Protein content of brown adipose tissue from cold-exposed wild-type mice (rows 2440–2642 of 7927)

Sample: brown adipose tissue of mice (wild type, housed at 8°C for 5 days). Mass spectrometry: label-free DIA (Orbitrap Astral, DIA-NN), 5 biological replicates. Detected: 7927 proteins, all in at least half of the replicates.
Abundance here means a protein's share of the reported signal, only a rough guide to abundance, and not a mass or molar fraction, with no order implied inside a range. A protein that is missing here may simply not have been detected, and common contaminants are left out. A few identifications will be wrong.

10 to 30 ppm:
Alanyl-tRNA editing protein Aarsd1 (Aarsd1); Lysophosphatidylserine lipase ABHD12 (Abhd12); Phosphatidylserine lipase ABHD16A (Abhd16a); Lysosomal acid phosphatase (Acp2); Disintegrin and metalloproteinase domain-containing protein 10 (Adam10); Adhesion G protein-coupled receptor F5 (Adgrf5); Adiponectin receptor protein 2 (Adipor2); ADP-ribosylhydrolase ARH1 (Adprh); Adipocyte enhancer-binding protein 1 (Aebp1); Afamin (Afm).
Dolichyl-phosphate beta-glucosyltransferase (Alg5); RNA helicase aquarius (Aqr); Large proline-rich protein BAG6 (Bag6); BCL2/adenovirus E1B 19 kDa protein-interacting protein 3 (Bnip3); Seipin (Bscl2); Mitotic checkpoint protein BUB3 (Bub3); eIF5-mimic protein 1 (Bzw2); Complement C5 (C5); Carbonic anhydrase 13 (Ca13); Caspase-3 (Casp3).
Coiled-coil domain-containing protein 124 (Ccdc124); Coiled-coil domain-containing protein 69 (Ccdc69); CD2-associated protein (Cd2ap); CUGBP Elav-like family member 2 (Celf2); Charged multivesicular body protein 3 (Chmp3); Lipid transferase CIDEA (Cidea); CAP-Gly domain-containing linker protein 2 (Clip2); CCR4-NOT transcription complex subunit 1 (Cnot1); Protein canopy homolog 3 (Cnpy3); Conserved oligomeric Golgi complex subunit 1 (Cog1).
Coatomer subunit gamma-2 (Copg2); Coenzyme Q-binding protein COQ10 homolog B, mitochondrial (Coq10b); Coronin-1A (Coro1a); Carboxypeptidase N catalytic chain (Cpn1); Protein CREG1 (Creg1); Cardiolipin synthase (CMP-forming) (Crls1); Lambda-crystallin homolog (Cryl1); Cullin-2 (Cul2); Coxsackievirus and adenovirus receptor homolog (Cxadr); Cytoglobin (Cygb).
Disabled homolog 2 (Dab2); Drebrin-like protein (Dbnl); Putative ATP-dependent RNA helicase DHX57 (Dhx57); Disco-interacting protein 2 homolog B (Dip2b); DIS3-like exonuclease 2 (Dis3l2); DnaJ homolog subfamily C member 7 (Dnajc7); Dystonin (Dst); Dual specificity protein phosphatase 23 (Dusp23); EF-hand domain-containing protein D2 (Efhd2); Protein EFR3 homolog A (Efr3a).
EH domain-binding protein 1-like protein 1 (Ehbp1l1); Translation initiation factor eIF2B subunit epsilon (Eif2b5); Bis(5'-adenosyl)-triphosphatase enpp4 (Enpp4); Epsin-1 (Epn1); Endoplasmic reticulum lectin 1 (Erlec1); Exocyst complex component 5 (Exoc5); F-box only protein 6 (Fbxo6); Fermitin family homolog 3 (Fermt3); Pre-mRNA 3'-end-processing factor FIP1 (Fip1l1); Protein flightless-1 homolog (Flii).
Filamin-C (Flnc); 2-amino-3-ketobutyrate coenzyme A ligase, mitochondrial (Gcat); Glutamate--cysteine ligase catalytic subunit (Gclc); Stalled ribosome sensor GCN1 (Gcn1); Glutaminase kidney isoform, mitochondrial (Gls); Guanine nucleotide-binding protein G(i) subunit alpha-3 (Gnai3); Golgi reassembly-stacking protein 2 (Gorasp2); Glycerol-3-phosphate acyltransferase 3 (Gpat3); GTP-binding protein 4 (Gtpbp4); Guanylate kinase (Guk1).
HBS1-like protein (Hbs1l); Heme-binding protein 1 (Hebp1); E3 ubiquitin-protein ligase HECTD3 (Hectd3); Hepatocyte growth factor-regulated tyrosine kinase substrate (Hgs); Non-histone chromosomal protein HMG-17 (Hmgn2); High mobility group nucleosome-binding domain-containing protein 5 (Hmgn5); Heterogeneous nuclear ribonucleoprotein U-like protein 1 (Hnrnpul1); Interleukin-1 receptor accessory protein (Il1rap); Interleukin enhancer-binding factor 3 (Ilf3); Integrator complex subunit 3 (Ints3).
Inter-alpha-trypsin inhibitor heavy chain H3 (Itih3); Inosine triphosphate pyrophosphatase (Itpa); Protein ITPRID2 (Itprid2); Junctional cadherin 5-associated protein (Jcad); Acyl-CoA:lysophosphatidylglycerol acyltransferase 1 (Lpgat1); Putative RNA-binding protein Luc7-like 2 (Luc7l2); Lysophospholipase-like protein 1 (Lyplal1); Leucine zipper transcription factor-like protein 1 (Lztfl1); Protein mago nashi homolog (Magoh/Magohb); Microtubule-associated protein tau (Mapt).
Mitoguardin 2 (Miga2); Myeloid cell nuclear differentiation antigen-like protein (Mndal); 3-mercaptopyruvate sulfurtransferase (Mpst); Large ribosomal subunit protein uL23m (Mrpl23); Large ribosomal subunit protein mL53 (Mrpl53); Large ribosomal subunit protein mL55 (Mrpl55); Myosin-4 (Myh4); Unconventional myosin-VI (Myo6); Myoferlin (Myof); N-acetylneuraminate-9-phosphate synthase (Nans).
Neutral cholesterol ester hydrolase 1 (Nceh1); NADH dehydrogenase [ubiquinone] 1 alpha subcomplex assembly factor 8 (Ndufaf8); E3 ubiquitin-protein ligase NEDD4-like (Nedd4l); Nuclear factor NF-kappa-B p105 subunit (Nfkb1); NAD(P) transhydrogenase, mitochondrial (Nnt); Nuclear protein localization protein 4 homolog (Nploc4); Nucleoside diphosphate-linked moiety X motif 6 (Nudt6); Nuclear pore complex protein Nup133 (Nup133); Nuclear pore complex protein Nup160 (Nup160); Nucleoporin NUP188 (Nup188).
UDP-N-acetylglucosamine--peptide N-acetylglucosaminyltransferase 110 kDa subunit (Ogt); Ig kappa chain V-III region PC 3741/TEPC 111 (P01660); Ig kappa chain V-IV region S107B (P01680); Ig heavy chain V region 102 (P01750); Ig heavy chain V region 6.96 (P18528); Ig kappa chain V region Mem5 (P84750); Polyadenylate-binding protein 2 (Pabpn1); Phosphofurin acidic cluster sorting protein 1 (Pacs1); Platelet-activating factor acetylhydrolase 2, cytoplasmic (Pafah2); Paralemmin-1 (Palm).
Poly [ADP-ribose] polymerase 1 (Parp1); cGMP-dependent 3',5'-cyclic phosphodiesterase (Pde2a); Sister chromatid cohesion protein PDS5 homolog B (Pds5b); Pyridoxal-dependent decarboxylase domain-containing protein 1 (Pdxdc1); Pleckstrin homology domain-containing family F member 2 (Plekhf2); Phospholipid transfer protein (Pltp); Pinin (Pnn); DNA-directed RNA polymerases I, II, and III subunit RPABC3 (Polr2h); Peptidyl-prolyl cis-trans isomerase-like 1 (Ppil1); Serine/threonine-protein phosphatase 2A 56 kDa regulatory subunit gamma isoform (Ppp2r5c).
Lysosomal Pro-X carboxypeptidase (Prcp); 5'-AMP-activated protein kinase catalytic subunit alpha-1 (Prkaa1); Protein PRRC1 (Prrc1); Polypyrimidine tract-binding protein 3 (Ptbp3); Tyrosine-protein phosphatase non-receptor type 12 (Ptpn12); Tyrosine-protein phosphatase non-receptor type 6 (Ptpn6); Glycogen phosphorylase, muscle form (Pygm); Uncharacterized protein C15orf61 homolog (Q0VG49); Sulfhydryl oxidase 2 (Qsox2); Prenylated Rab acceptor protein 1 (Rabac1).
Ribokinase (Rbks); Ribulose-phosphate 3-epimerase (Rpe); Large ribosomal subunit protein eL43 (Rpl37a); Ribosome biogenesis regulatory protein homolog (Rrs1); RUN and FYVE domain-containing protein 1 (Rufy1); Runt-related transcription factor 1 (Runx1); Protein S100-A1 (S100a1); Protein S100-A9 (S100a9); Protein S100-B (S100b); Saccharopine dehydrogenase-like oxidoreductase (Sccpdh).
Secernin-2 (Scrn2); Succinate dehydrogenase assembly factor 2, mitochondrial (Sdhaf2); SEC14-like protein 4 (Sec14l4); Selenoprotein P (Selenop); Selenoprotein S (Selenos); Actin-histidine N-methyltransferase (Setd3); Splicing factor 3A subunit 1 (Sf3a1); Splicing factor 3B subunit 2 (Sf3b2); SH3 domain-containing kinase-binding protein 1 (Sh3kbp1); Sedoheptulokinase (Shpk).
Sickle tail protein (Skt); Mitochondrial adenyl nucleotide antiporter SLC25A24 (Slc25a24); Solute carrier family 25 member 33 (Slc25a33); Structural maintenance of chromosomes protein 3 (Smc3); E3 ubiquitin-protein ligase SMURF1 (Smurf1); U2 small nuclear ribonucleoprotein A' (Snrpa1); Alpha-1-syntrophin (Snta1); Signal recognition particle receptor subunit beta (Srprb); Serine/arginine-rich splicing factor 5 (Srsf5); Signal transducer and activator of transcription 3 (Stat3).
Double-stranded RNA-binding protein Staufen homolog 2 (Stau2); Sulfotransferase 1A1 (Sult1a1); Small ubiquitin-related modifier 3 (Sumo3); SUN domain-containing protein 2 (Sun2); Synaptophysin (Syp); Tapasin (Tapbp); Tax1-binding protein 3 (Tax1bp3); Transcription elongation regulator 1 (Tcerg1); Transcobalamin-2 (Tcn2); Testis-expressed protein 264 homolog (Tex264).
Acyl-coenzyme A thioesterase THEM4 (Them4); Transmembrane protein 115 (Tmem115); Tensin-2 (Tns2); Trafficking protein particle complex subunit 10 (Trappc10); Trafficking protein particle complex subunit 11 (Trappc11); Transcription intermediary factor 1-beta (Trim28); Cdc42-interacting protein 4 (Trip10); Mitochondrial tRNA-specific 2-thiouridylase 1 (Trmu); Tumor susceptibility gene 101 protein (Tsg101); Tubulin alpha chain-like 3 (Tubal3).
SUMO-conjugating enzyme UBC9 (Ube2i); Ubiquitin conjugation factor E4 A (Ube4a); Ufm1-specific protease 2 (Ufsp2); Protein unc-119 homolog B (Unc119b); Ubiquitin carboxyl-terminal hydrolase 19 (Usp19); Ubiquitin carboxyl-terminal hydrolase 25 (Usp25); Vacuolar protein-sorting-associated protein 36 (Vps36); Vesicle transport through interaction with t-SNAREs homolog 1B (Vti1b); von Willebrand factor A domain-containing protein 1 (Vwa1); Protein YIF1B (Yif1b).
Zinc finger RNA-binding protein (Zfr); CAAX prenyl protease 1 homolog (Zmpste24); Zinc finger protein 830 (Znf830).